Os07g0507000, Probable protein phosphatase 2C 62, Oryza sativa [Q0D673]

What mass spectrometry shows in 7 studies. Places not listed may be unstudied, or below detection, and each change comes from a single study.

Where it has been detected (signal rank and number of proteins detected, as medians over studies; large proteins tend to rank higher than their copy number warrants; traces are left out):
leaf [no. 770 of 6200 (5 studies, 650 to 1400)]
leaf (Oryza sativa with Magnaporthe oryzae) [no. 900 of 2300 (1 study)]
seed [no. 1600 of 6000 (1 study)]
seedling [no. 1400 of 4200 (1 study)]
shoot [no. 2300 of 4300 (1 study)]
shoot (Oryza sativa with Rhizoctonia solani) [no. 2400 of 4300 (1 study)]

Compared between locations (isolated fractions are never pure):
Oryza sativa | seed vs leaf | 2.5x lower (n=3)